== Drosophila melanogaster Dmel\CG9701 Cytosolic beta-glucosidase [Q9VV98] ==

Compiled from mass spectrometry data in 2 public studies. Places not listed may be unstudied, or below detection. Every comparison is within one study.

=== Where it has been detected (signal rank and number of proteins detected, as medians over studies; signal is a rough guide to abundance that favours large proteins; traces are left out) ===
prepupa [rank 1500 of 6900 (1 study)]
larva [rank 2100 of 5100 (2 studies, 890 to 3200)]

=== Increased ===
whole third instar Drosophila melanogaster larvae; heterozygous dilp1 mutation vs mtDNA mutator alone: 1.5x (n=4)

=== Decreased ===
whole third instar Drosophila melanogaster larvae; POLγ exonuclease-deficient mtDNA mutator vs tamas wild-type control: 1.6x (n=4)